## NSDHL Sterol-4-alpha-carboxylate 3-dehydrogenase, decarboxylating in Bos taurus

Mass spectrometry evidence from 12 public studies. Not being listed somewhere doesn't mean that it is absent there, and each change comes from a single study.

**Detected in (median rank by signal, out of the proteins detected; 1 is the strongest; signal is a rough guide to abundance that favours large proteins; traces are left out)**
* milk somatic cells | #300 of 1500 (1 study)
* sour cream (microbial community with Bos taurus) | #210 of 400 (1 study)
* corpus luteum | #580 of 1700 (1 study)
* liver | #430 of 720 (1 study)
* rumen epithelium | #890 of 3000 (1 study)
* cumulus cells | #780 of 2100 (1 study)
* granulosa cells | #1600 of 4100 (1 study)
* myoblasts | #1800 of 4800 (1 study)
* MDBK cells | #1600 of 3100 (1 study)
* testis | #2100 of 4400 (1 study)
* MDBK cells (Bos taurus with Caprine alphaherpesvirus 1) | #1800 of 3100 (1 study)
* blastocyst | #1600 of 2300 (1 study)
* kidney | #2500 of 5200 (1 study)